At1g05205 (Hexokinase-1 protein), Arabidopsis thaliana

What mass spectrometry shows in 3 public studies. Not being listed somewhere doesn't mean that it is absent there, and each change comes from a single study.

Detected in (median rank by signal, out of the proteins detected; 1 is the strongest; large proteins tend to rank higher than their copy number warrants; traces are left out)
mature pollen	#2000 of 3700 (1 study)

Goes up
leaves of mature rosette of Arabidopsis thaliana | ciaf1-1 mutant vs wild type Col-0 | 1.4× (n=2)
Arabidopsis thaliana plants | nitrogen starvation vs control with nitrogen, in atg5 knockout | 1.5× (n=4)
Arabidopsis thaliana plants | nitrogen starvation vs control with nitrogen, in atg7 knockout | 1.6× (n=4)